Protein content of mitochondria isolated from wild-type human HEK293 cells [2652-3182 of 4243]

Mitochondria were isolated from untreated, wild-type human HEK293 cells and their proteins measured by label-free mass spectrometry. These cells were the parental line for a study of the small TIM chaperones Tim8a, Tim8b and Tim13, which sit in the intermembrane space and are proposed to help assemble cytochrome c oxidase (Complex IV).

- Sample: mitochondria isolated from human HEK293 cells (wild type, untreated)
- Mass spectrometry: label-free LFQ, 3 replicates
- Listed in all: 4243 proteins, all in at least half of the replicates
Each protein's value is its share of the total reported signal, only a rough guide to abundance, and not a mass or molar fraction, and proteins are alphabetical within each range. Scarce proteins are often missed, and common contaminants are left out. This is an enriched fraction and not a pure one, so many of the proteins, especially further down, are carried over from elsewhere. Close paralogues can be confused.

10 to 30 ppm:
- AASDHPPT	annotated in: cytoplasm and cytosol
- ABLIM1	annotated in: cytoplasm and cytoskeleton
- ABRACL
- ADIPOR2	annotated in: cell membrane
- AGL	annotated in: cytoplasm
- AGRN	annotated in: secreted and extracellular space
- AGTRAP	annotated in: endoplasmic reticulum and Golgi
- AIP	annotated in: cytoplasm
- AKT2	annotated in: cytoplasm and nucleus
- ALG10B/ALG10	annotated in: endoplasmic reticulum
- ALG8	annotated in: endoplasmic reticulum
- ALKBH7	annotated in: mitochondrion
- AMOT	annotated in: cell junction and tight junction
- ANGEL1
- ANGEL2
- ANLN	annotated in: nucleus and cytoplasm
- ANOS1	annotated in: cell membrane and secreted
- ANP32A	annotated in: nucleus and cytoplasm
- AP3S1	annotated in: Golgi and cytoplasmic vesicle membrane
- ARF5	annotated in: Golgi and cytoplasm
- ARHGAP17	annotated in: membrane and cytoplasm
- ARHGEF7	annotated in: cell junction and focal adhesion
- ARL3	annotated in: Golgi and cytoplasm
- ARPC5L	annotated in: cytoplasm and cytoskeleton
- ARRB2	annotated in: cytoplasm and nucleus
- ARRDC1	annotated in: cell membrane
- ARSA	annotated in: endoplasmic reticulum and lysosome
- ARSB	annotated in: lysosome and cell surface
- ATP13A2	annotated in: lysosome and late endosome membrane
- ATP23
- ATRN	annotated in: cell membrane and secreted
- B3GLCT	annotated in: endoplasmic reticulum
- BET1	annotated in: endoplasmic reticulum and Golgi
- BICD2	annotated in: Golgi and cytoplasm
- BLOC1S1	annotated in: mitochondrion and cytoplasm
- BLVRB	annotated in: cytoplasm
- BMP2K	annotated in: nucleus
- BRD3	annotated in: nucleus and chromosome
- BTAF1	annotated in: nucleus
- BUD31	annotated in: nucleus
- BYSL	annotated in: cytoplasm and nucleus
- C2CD5	annotated in: cytoplasmic vesicle membrane and cytoplasm
- C2orf69	annotated in: mitochondrion
- CALCOCO2	annotated in: cytoplasm and perinuclear region
- CAMK2D	annotated in: cell membrane and sarcolemma
- CAPNS1	annotated in: cytoplasm and cell membrane
- CBS	annotated in: cytoplasm and nucleus
- CBX3	annotated in: nucleus
- CC2D1A	annotated in: cytoplasm and nucleus
- CCDC50	annotated in: cytoplasm
- CCDC85C	annotated in: cell junction and tight junction
- CCDC86	annotated in: nucleus and chromosome
- CCDC88B	annotated in: membrane and cytoplasm
- CCNY	annotated in: cell membrane and nucleus
- CDC40	annotated in: nucleus
- CDC42BPB	annotated in: cytoplasm and cell membrane
- CDC42EP1	annotated in: endomembrane system and cytoplasm
- CDCA8	annotated in: nucleus and nucleolus
- CDK4	annotated in: cytoplasm and nucleus
- CDK5	annotated in: cytoplasm and nucleus
- CDV3	annotated in: cytoplasm
- CERS1	annotated in: endoplasmic reticulum
- CERS6	annotated in: endoplasmic reticulum
- CETN3	annotated in: cytoplasm and cytoskeleton
- CHAF1A	annotated in: nucleus
- CHAF1B	annotated in: nucleus and cytoplasm
- CHCHD7	annotated in: mitochondrion
- CHERP	annotated in: cytoplasm and perinuclear region
- CHPF	annotated in: Golgi and cytoplasm
- CHTOP	annotated in: nucleus and nucleolus
- CIRBP	annotated in: nucleus and nucleoplasm
- CLN3	annotated in: lysosome and late endosome
- CLTB	annotated in: cytoplasmic vesicle membrane and membrane
- CMAS	annotated in: nucleus
- COCH	annotated in: secreted and extracellular space
- COL14A1	annotated in: secreted and extracellular space
- COL6A1	annotated in: secreted and extracellular space
- COPG2	annotated in: cytoplasm and cytosol
- COPS2	annotated in: cytoplasm and nucleus
- COPS3	annotated in: cytoplasm and nucleus
- COPS5	annotated in: cytoplasm and cytosol
- COPS6	annotated in: nucleus and cytoplasm
- COPZ1	annotated in: cytoplasm and Golgi
- COQ10B	annotated in: mitochondrion
- COQ4	annotated in: mitochondrion
- CPS1	annotated in: mitochondrion and nucleus
- CRELD2	annotated in: endoplasmic reticulum
- CSTF1	annotated in: nucleus
- CSTF3	annotated in: nucleus
- CUX1	annotated in: nucleus
- CYBA	annotated in: cell membrane
- CYP20A1	annotated in: membrane
- DCAF7	annotated in: cytoplasm and nucleus
- DCP1A	annotated in: cytoplasm and p-body
- DCUN1D5	annotated in: nucleus and cytoplasm
- DDX42	annotated in: cytoplasm and nucleus
- DDX47	annotated in: nucleus and nucleolus
- DERL1	annotated in: endoplasmic reticulum
- DHRS13	annotated in: secreted
- DHRS2	annotated in: mitochondrion and nucleus
- DHRS3	annotated in: membrane
- DHX29	annotated in: cytoplasm
- DHX36	annotated in: nucleus and cytoplasm
- DIMT1	annotated in: nucleus and nucleoplasm
- DNAAF5	annotated in: cytoplasm and dynein axonemal particle
- DNAJC16	annotated in: endoplasmic reticulum
- DNM1	annotated in: cell membrane and membrane
- DPY19L1	annotated in: endoplasmic reticulum
- DPY19L3	annotated in: endoplasmic reticulum
- DYNLT3	annotated in: nucleus and cytoplasm
- ECD	annotated in: cytoplasm and nucleus
- EGLN3/EGLN1	annotated in: nucleus and cytoplasm
- EI24	annotated in: nucleus and cytoplasm
- EIF3J	annotated in: cytoplasm
- EIF4G3
- EMB	annotated in: cell membrane and synapse
- EMC10	annotated in: endoplasmic reticulum and secreted
- EMC9	annotated in: endoplasmic reticulum
- ENDOD1	annotated in: secreted
- ENSA	annotated in: cytoplasm
- EPN2	annotated in: cytoplasm and cytoplasmic vesicle
- EPS8	annotated in: cytoplasm and cell cortex
- ERGIC3	annotated in: endoplasmic reticulum and Golgi
- EXOSC10	annotated in: cytoplasm and nucleus
- EXOSC2	annotated in: cytoplasm and nucleus
- EXTL3	annotated in: endoplasmic reticulum and Golgi
- FAM50A	annotated in: nucleus
- FAM98B	annotated in: nucleus and cytoplasm
- FANCI	annotated in: nucleus and cytoplasm
- FAR2	annotated in: peroxisome
- FBXL20	annotated in: cytoplasm
- FBXO17
- FHOD1	annotated in: cytoplasm and cytoskeleton
- FLII	annotated in: nucleus and cytoplasm
- FLVCR1	annotated in: cell membrane and mitochondrion
- FMR1	annotated in: cytoplasm and cytoplasmic ribonucleoprotein granule
- FOXK1	annotated in: nucleus and cytoplasm
- FOXRED2	annotated in: endoplasmic reticulum
- FUNDC1	annotated in: mitochondrion
- FUT8	annotated in: Golgi
- FXR1	annotated in: cytoplasm and cytoplasmic ribonucleoprotein granule
- GBF1	annotated in: Golgi and endoplasmic reticulum
- GDE1	annotated in: cell membrane and cytoplasmic vesicle membrane
- GEMIN4	annotated in: cytoplasm and nucleus
- GET3	annotated in: cytoplasm and endoplasmic reticulum
- GIT1	annotated in: cytoplasm and synapse
- GLMP	annotated in: lysosome
- GLT8D1	annotated in: membrane
- GLYR1	annotated in: nucleus and chromosome
- GM2A	annotated in: lysosome
- GNG10	annotated in: cell membrane
- GNPNAT1	annotated in: Golgi and endosome membrane
- GOLGA7	annotated in: Golgi
- GOLM2	annotated in: membrane
- GOLT1B	annotated in: Golgi
- GPAT4	annotated in: endoplasmic reticulum
- GPD1L	annotated in: cytoplasm
- GPRIN1	annotated in: cell membrane and cell projection
- GPS1	annotated in: cytoplasm and nucleus
- GPX8	annotated in: membrane
- GTF2F1	annotated in: nucleus
- GTF3C1	annotated in: nucleus
- GTF3C5	annotated in: nucleus
- HDDC2
- HELLS	annotated in: nucleus
- HMGA2	annotated in: nucleus
- HMOX1	annotated in: endoplasmic reticulum
- HOMER1	annotated in: cytoplasm and postsynaptic density
- HSD17B11	annotated in: endoplasmic reticulum and lipid droplet
- HSPA13	annotated in: microsome and endoplasmic reticulum
- HSPBP1
- IDH1	annotated in: cytoplasm and cytosol
- IGSF8	annotated in: cell membrane
- IK	annotated in: nucleus and nucleoplasm
- INCENP	annotated in: nucleus and chromosome
- IRF2BP2	annotated in: cytoplasm and nucleus
- ISCA2	annotated in: mitochondrion
- ISOC1
- IST1	annotated in: cytoplasmic vesicle and cytoplasm
- ITM2C	annotated in: lysosome and cell membrane
- ITPRID2	annotated in: cytoplasm
- ITSN2	annotated in: cytoplasm
- JAM3	annotated in: cell membrane and cell junction
- JPH1	annotated in: cell membrane and endoplasmic reticulum
- JPT1	annotated in: nucleus and cytoplasm
- KDM1A	annotated in: nucleus and chromosome
- KDSR	annotated in: endoplasmic reticulum
- KIAA0319L	annotated in: cytoplasmic granule membrane and Golgi
- KIAA1191	annotated in: cytoplasm
- KIF2C	annotated in: cytoplasm and cytoskeleton
- KIF5C	annotated in: cytoplasm and cytoskeleton
- KLHL15	annotated in: nucleus
- LARP4B	annotated in: cytoplasm and cytosol
- LDLR	annotated in: cell membrane and membrane
- LGALS8	annotated in: cytoplasmic vesicle and cytoplasm
- LMAN2L	annotated in: endoplasmic reticulum and Golgi
- LPCAT3	annotated in: endoplasmic reticulum
- LRCH2
- LRCH4	annotated in: cell membrane
- LRRC40
- LRRC8C	annotated in: cell membrane and endoplasmic reticulum
- LRRC8D	annotated in: cell membrane and endoplasmic reticulum
- LRWD1	annotated in: nucleus and chromosome
- LSM12	annotated in: cytoplasm
- LSM3	annotated in: nucleus
- LTV1	annotated in: cytoplasm
- LUC7L3	annotated in: nucleus
- LUZP1	annotated in: cytoplasm and cytoskeleton
- LYPLA2	annotated in: cytoplasm
- MACO1	annotated in: nucleus and cell projection
- MAP2K1	annotated in: cytoplasm and cytoskeleton
- MAPRE2	annotated in: cytoplasm and cytoskeleton
- MARK3	annotated in: cell membrane and cell projection
- MBNL1	annotated in: nucleus and cytoplasm
- MBOAT7	annotated in: endoplasmic reticulum
- METAP1D	annotated in: mitochondrion
- MICALL1	annotated in: recycling endosome membrane and late endosome membrane
- MOB1A/MOB1B
- MOCS1
- MPV17	annotated in: mitochondrion
- MPV17L2	annotated in: membrane and mitochondrion
- MSI2	annotated in: cytoplasm
- MSMO1	annotated in: endoplasmic reticulum
- MT-ND4	annotated in: mitochondrion
- MTERF2	annotated in: mitochondrion
- MTFR2	annotated in: mitochondrion
- MTHFR
- MVB12A	annotated in: cytoplasm and nucleus
- MXRA7	annotated in: membrane
- MYCBP	annotated in: cytoplasm and nucleus
- MYL6B
- MYO5A
- NAA20	annotated in: cytoplasm and nucleus
- NAT10	annotated in: nucleus and nucleolus
- NAXD	annotated in: mitochondrion
- NCOA5	annotated in: nucleus
- NDUFB2	annotated in: mitochondrion
- NDUFC1	annotated in: mitochondrion
- NECAP1	annotated in: cytoplasmic vesicle and clathrin-coated vesicle membrane
- NHSL3
- NIP7	annotated in: nucleus and nucleolus
- NLE1	annotated in: nucleus and nucleolus
- NMT1	annotated in: cytoplasm and cytosol
- NOB1	annotated in: nucleus
- NOC2L	annotated in: nucleus and nucleoplasm
- NOMO1	annotated in: endoplasmic reticulum
- NPTX1	annotated in: secreted and cytoplasmic vesicle
- NT5C	annotated in: cytoplasm
- NUDT8	annotated in: mitochondrion
- NUP153	annotated in: nucleus and nuclear pore complex
- NUP42	annotated in: nucleus and nuclear pore complex
- NUP58	annotated in: nucleus and nuclear pore complex
- OCRL	annotated in: cytoplasmic vesicle and phagosome membrane
- ORC2	annotated in: nucleus
- OVCA2
- P3H4	annotated in: endoplasmic reticulum
- PAIP1	annotated in: cytoplasm
- PALM2AKAP2	annotated in: apical cell membrane
- PARL	annotated in: mitochondrion and nucleus
- PARVA	annotated in: cell junction and focal adhesion
- PAWR	annotated in: cytoplasm and nucleus
- PCYT1B/PCYT1A	annotated in: cytoplasm and endoplasmic reticulum
- PDCD6	annotated in: endoplasmic reticulum and cytoplasmic vesicle
- PDLIM7	annotated in: cytoplasm and cytoskeleton
- PDP2	annotated in: mitochondrion
- PDZD11	annotated in: secreted and cytoplasm
- PEG10	annotated in: extracellular vesicle membrane and cytoplasm
- PELO	annotated in: cytoplasm
- PELP1	annotated in: nucleus and nucleolus
- PEPD
- PES1	annotated in: nucleus and nucleolus
- PEX1	annotated in: cytoplasm and cytosol
- PEX11B	annotated in: peroxisome
- PEX16	annotated in: peroxisome
- PEX6	annotated in: cytoplasm and cytosol
- PFDN1
- PFDN2	annotated in: nucleus and cytoplasm
- PFDN5	annotated in: nucleus and cytoplasm
- PFDN6
- PIGO	annotated in: endoplasmic reticulum
- PIGU	annotated in: endoplasmic reticulum
- PIK3C2A	annotated in: cell membrane and cytoplasmic vesicle
- PIP4K2B	annotated in: endoplasmic reticulum and cell membrane
- PIP4P1	annotated in: late endosome membrane and lysosome
- PKN3	annotated in: nucleus and cytoplasm
- PLCD3	annotated in: membrane and cytoplasm
- PLEKHA5	annotated in: cytoplasm
- PLS1	annotated in: cytoplasm and cell projection
- PLSCR1	annotated in: cell membrane and nucleus
- PMAIP1	annotated in: mitochondrion
- PNPLA6	annotated in: endoplasmic reticulum
- POFUT2	annotated in: endoplasmic reticulum and Golgi
- POLDIP3	annotated in: nucleus and cytoplasm
- POLR1C	annotated in: nucleus and nucleolus
- PPID	annotated in: cytoplasm and nucleus
- PPP2R5D	annotated in: cytoplasm and nucleus
- PRKAA1	annotated in: cytoplasm and nucleus
- PRKACB	annotated in: cytoplasm and cell membrane
- PRKAR2B	annotated in: cytoplasm and cell membrane
- PRKCD	annotated in: cytoplasm and perinuclear region
- PRKCH	annotated in: cytoplasm
- PRKRA	annotated in: cytoplasm and perinuclear region
- PRPF31	annotated in: nucleus and cajal body
- PRPSAP2
- PRRC1	annotated in: Golgi and cytoplasm
- PRRC2C	annotated in: cytoplasm and stress granule
- PSMB3	annotated in: cytoplasm and nucleus
- PSMB6	annotated in: cytoplasm and nucleus
- PSMD14
- PTDSS2	annotated in: endoplasmic reticulum
- PTP4A1	annotated in: cell membrane and early endosome
- PTPN23	annotated in: nucleus and cytoplasm
- PTPRS	annotated in: cell membrane and cell projection
- PWP2	annotated in: nucleus and nucleolus
- PWWP2A	annotated in: nucleus
- QDPR
- RAB11FIP5	annotated in: cytoplasm and recycling endosome membrane
- RAB1A	annotated in: Golgi and endoplasmic reticulum
- RAB24	annotated in: cytoplasm and cytosol
- RAVER1	annotated in: nucleus and cytoplasm
- RBM25	annotated in: nucleus and cytoplasm
- RBM28	annotated in: nucleus and nucleolus
- RELL1	annotated in: cell membrane
- REXO2	annotated in: mitochondrion and cytoplasm
- RFC4	annotated in: nucleus
- RFT1	annotated in: endoplasmic reticulum
- RHEB	annotated in: endomembrane system and lysosome
- RHOBTB3	annotated in: Golgi
- RINT1	annotated in: cytoplasm and endoplasmic reticulum
- RNF13	annotated in: endoplasmic reticulum and late endosome membrane
- RNF149	annotated in: membrane
- RNF185	annotated in: mitochondrion and endoplasmic reticulum
- RNF2	annotated in: nucleus and cytoplasm
- RNF5	annotated in: cell membrane and mitochondrion
- RNH1	annotated in: cytoplasm and nucleus
- RO60	annotated in: cytoplasm
- ROBO1	annotated in: cell membrane and cell projection
- RRP12	annotated in: nucleus and nucleolus
- SAP18	annotated in: nucleus and cytoplasm
- SCD5	annotated in: endoplasmic reticulum
- SCFD2
- SDHD	annotated in: mitochondrion
- SDK2	annotated in: cell membrane and synapse
- SEC31A	annotated in: cytoplasm and cytoplasmic vesicle
- SELENOF	annotated in: endoplasmic reticulum
- SELENOS	annotated in: endoplasmic reticulum and cytoplasm
- SF3A2	annotated in: nucleus
- SF3B4	annotated in: nucleus
- SF3B5	annotated in: nucleus
- SH3BP4	annotated in: membrane and clathrin-coated pit
- SH3GLB2	annotated in: cytoplasm
- SHTN1	annotated in: perikaryon and cell projection
- SIAE	annotated in: lysosome and cytoplasm
- SIL1	annotated in: endoplasmic reticulum
- SIPA1L3	annotated in: apical cell membrane
- SIRT5	annotated in: mitochondrion and cytoplasm
- SKIC3	annotated in: cytoplasm and nucleus
- SKIC8	annotated in: nucleus and cytoplasm
- SLC11A2	annotated in: early endosome membrane and apical cell membrane
- SLC12A4	annotated in: cell membrane
- SLC17A5	annotated in: basolateral cell membrane and cytoplasmic vesicle
- SLC19A1	annotated in: cell membrane and apical cell membrane
- SLC20A1	annotated in: cell membrane
- SLC25A16	annotated in: mitochondrion
- SLC25A17	annotated in: cytoplasm and peroxisome
- SLC25A29	annotated in: mitochondrion
- SLC25A46	annotated in: mitochondrion
- SLC27A3	annotated in: mitochondrion
- SLC35E1	annotated in: membrane
- SLC38A9	annotated in: lysosome and late endosome membrane
- SLC6A8	annotated in: cell membrane and apical cell membrane
- SLC9A1	annotated in: cell membrane and basolateral cell membrane
- SMAD4	annotated in: cytoplasm and nucleus
- SMARCB1	annotated in: nucleus
- SMARCC2	annotated in: nucleus
- SMS
- SPART	annotated in: cytoplasm and midbody
- SREBF2	annotated in: endoplasmic reticulum and Golgi
- SRP54	annotated in: nucleus and cytoplasm
- SRSF11	annotated in: nucleus
- SRSF6	annotated in: nucleus
- STARD3NL	annotated in: late endosome membrane
- STAT1	annotated in: cytoplasm and nucleus
- STAT3	annotated in: cytoplasm and nucleus
- STRN3	annotated in: cytoplasm and membrane
- STRN4	annotated in: cytoplasm
- SUGT1	annotated in: cytoplasm and nucleus
- SUN2	annotated in: nucleus and endosome membrane
- SUPT5H	annotated in: nucleus
- SYVN1	annotated in: endoplasmic reticulum
- TALDO1	annotated in: nucleus and cytoplasm
- TAP1	annotated in: endoplasmic reticulum
- TAP2	annotated in: endoplasmic reticulum
- TATDN1	annotated in: nucleus
- TBC1D10A	annotated in: cell projection and microvillus
- TBC1D15	annotated in: cytoplasm
- TBC1D24	annotated in: cell membrane and cytoplasm
- TBCB	annotated in: cytoplasm and cytoskeleton
- TBCD	annotated in: cell junction and tight junction
- TBL3	annotated in: nucleus and nucleolus
- TFCP2	annotated in: nucleus
- THOC5	annotated in: nucleus and cytoplasm
- TK1	annotated in: cytoplasm
- TMEM131	annotated in: membrane
- TMEM160	annotated in: mitochondrion
- TMEM222	annotated in: membrane and cell projection
- TMEM230	annotated in: membrane and Golgi
- TMEM242	annotated in: mitochondrion
- TMEM259	annotated in: endoplasmic reticulum
- TMEM38B	annotated in: endoplasmic reticulum
- TMEM87A	annotated in: cell membrane and Golgi
- TOP3A	annotated in: mitochondrion
- TP53BP2	annotated in: cytoplasm and perinuclear region
- TPD52
- TRAM1	annotated in: endoplasmic reticulum
- TRIM26	annotated in: cytoplasm and nucleus
- TRIM27	annotated in: nucleus and cytoplasm
- TRIOBP	annotated in: nucleus and cytoplasm
- TRIT1	annotated in: mitochondrion and cytoplasm
- TSN	annotated in: cytoplasm and nucleus
- TSPAN13	annotated in: membrane
- TSPAN3	annotated in: membrane
- TTC1
- TTC17	annotated in: cytoplasm and cell membrane
- TTC7B	annotated in: cytoplasm and cytosol
- TWF1	annotated in: cytoplasm and cytoskeleton
- TXLNG	annotated in: nucleus and cytoplasm
- TYW1
- UBAC2	annotated in: endoplasmic reticulum
- UBE2J1	annotated in: endoplasmic reticulum
- UBE2J2	annotated in: endoplasmic reticulum
- UBE2K	annotated in: cytoplasm
- UBE2O	annotated in: cytoplasm and nucleus
- UBE2S
- UBIAD1	annotated in: endoplasmic reticulum and Golgi
- UBXN4	annotated in: endoplasmic reticulum and nucleus
- UNC5B	annotated in: cell membrane and membrane raft
- UQCC4	annotated in: mitochondrion
- USE1	annotated in: endoplasmic reticulum
- USP10	annotated in: cytoplasm and nucleus
- USP14	annotated in: cytoplasm and cell membrane
- UTP4	annotated in: nucleus and nucleolus
- VMA12	annotated in: cytoplasmic vesicle and copi-coated vesicle membrane
- VPS13C	annotated in: mitochondrion and lipid droplet
- VPS18	annotated in: late endosome membrane and lysosome
- VPS28	annotated in: cell membrane and late endosome membrane
- VPS33B	annotated in: late endosome membrane and lysosome
- VPS4B	annotated in: late endosome membrane
- VPS53	annotated in: Golgi and endosome membrane
- WARS1	annotated in: cytoplasm
- WASL	annotated in: cytoplasm and cytoskeleton
- WDR3	annotated in: nucleus and nucleolus
- WDR43	annotated in: nucleus and nucleolus
- WDR48	annotated in: nucleus and cytoplasm
- WDR77	annotated in: nucleus and cytoplasm
- WDR82	annotated in: nucleus and chromosome
- XPNPEP1	annotated in: cytoplasm and cytosol
- XPR1	annotated in: cell membrane
- YIF1B	annotated in: endoplasmic reticulum and Golgi
- YY1	annotated in: nucleus
- ZSWIM8	annotated in: cytoplasm and cytosol

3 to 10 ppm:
- AGPAT2	annotated in: endoplasmic reticulum
- ANK2	annotated in: cytoplasm and cytoskeleton
- ATG9A	annotated in: preautophagosomal structure membrane and cytoplasmic vesicle
- CACTIN	annotated in: nucleus and cytoplasm
- CAPN2	annotated in: cytoplasm and cell membrane
- CCNB2
- CD109	annotated in: cell membrane
- CD63	annotated in: cell membrane and lysosome
- CHMP6	annotated in: endomembrane system and endosome membrane
- CLASP2	annotated in: cytoplasm and cytoskeleton
- CNDP2	annotated in: cytoplasm
- CNN2
- DAB2	annotated in: cytoplasm and cytoplasmic vesicle
- DCTPP1	annotated in: mitochondrion and nucleus
- DDX24	annotated in: cytoplasm and nucleus
- DDX50	annotated in: nucleus and nucleolus
- FHIT	annotated in: cytoplasm and mitochondrion
- GPX4	annotated in: mitochondrion and cytoplasm
- HDAC1	annotated in: nucleus
- HS6ST2	annotated in: membrane
- HTD2	annotated in: mitochondrion
- INPP5A	annotated in: cell membrane and cell projection
- KCT2	annotated in: membrane
- KCTD15	annotated in: nucleus
- KDELR1	annotated in: Golgi and cytoplasmic vesicle
- KIFBP	annotated in: cytoplasm and cytoskeleton
- LIPT2	annotated in: mitochondrion
- LSM2	annotated in: nucleus
- LSM4	annotated in: nucleus
- MBD3	annotated in: nucleus and chromosome
- MPI	annotated in: cytoplasm
- NAGA	annotated in: lysosome
- NAP1L4	annotated in: nucleus and cytoplasm
- NIT1	annotated in: mitochondrion and cytoplasm
- NMD3	annotated in: cytoplasm and nucleus
- NOL11	annotated in: nucleus and nucleolus
- NOS1AP	annotated in: cell projection and filopodium
- PANX1	annotated in: cell membrane and endoplasmic reticulum
- PBRM1	annotated in: nucleus
- PFDN4	annotated in: nucleus and cytoplasm
- PIK3C3	annotated in: midbody and late endosome
- PLCB1	annotated in: nucleus and cytoplasm
- PPIH	annotated in: nucleus and cytoplasm
- PRPF6	annotated in: nucleus and nucleoplasm
- PSME1
- RAB27A	annotated in: membrane and melanosome
- RNASEH2A	annotated in: nucleus
- RRAGC/RRAGD	annotated in: cytoplasm and nucleus
- RRM2	annotated in: cytoplasm and nucleus
- SCML2	annotated in: nucleus
- SF3B6	annotated in: nucleus
- SKIC2	annotated in: nucleus and cytoplasm
- SLC12A9	annotated in: cell membrane and lysosome
- SMARCD2	annotated in: nucleus
- SNRPB2	annotated in: nucleus
- SPRYD7
- ST7/ST7L	annotated in: membrane
- TAOK3	annotated in: cytoplasm and cell membrane
- THOC6	annotated in: nucleus
- TMA16	annotated in: nucleus
- TMEM132E	annotated in: membrane
- TMEM147	annotated in: endoplasmic reticulum and nucleus
- TMEM9	annotated in: lysosome and late endosome membrane
- TOMM7	annotated in: mitochondrion
- TRIO	annotated in: cytoplasm and cell projection
- TSPO	annotated in: mitochondrion
- TXNDC16	annotated in: secreted and endoplasmic reticulum
- UROD	annotated in: cytoplasm and cytosol
- USP6NL	annotated in: Golgi and cytoplasmic vesicle
- WASHC5	annotated in: cytoplasm and cytosol